Uncharacterized protein (M0XW33) in Hordeum vulgare

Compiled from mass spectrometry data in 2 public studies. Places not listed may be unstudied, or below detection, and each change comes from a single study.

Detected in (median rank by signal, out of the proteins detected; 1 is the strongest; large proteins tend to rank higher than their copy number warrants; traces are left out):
root [rank 590 of 1900 (1 study)]
shoot [rank 890 of 1800 (1 study)]
root tip [rank 2100 of 3900 (1 study)]